**Pseudomonas putida PP_2884 (XRE family transcriptional regulator)**

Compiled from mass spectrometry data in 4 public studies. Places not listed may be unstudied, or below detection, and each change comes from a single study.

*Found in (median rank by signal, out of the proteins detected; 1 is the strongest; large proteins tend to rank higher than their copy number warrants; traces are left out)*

  cultured cells	rank 1700 of 3200 (2 studies, 1600 to 1700)

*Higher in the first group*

  Pseudomonas putida KT2440 CRISPRi strains engineered for isoprenol production; CRISPRi PP_0368+PP_0812+PP_0815+PP_2136 vs control strain: 4.2x (n=3)
  Pseudomonas putida KT2440 CRISPRi strains engineered for isoprenol production; CRISPRi PP_0812+PP_0813+PP_4189 vs control strain: 4.4x (n=3)

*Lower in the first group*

  engineered Pseudomonas putida KT2440 strain grown in M9 minimal medium; L-malate added to D-alanine vs D-alanine alone: 3.5x (n=3)
  Pseudomonas putida KT2440 cells; 50 uM PQQ vs DMSO, start-phase culture: 1.6x (n=4)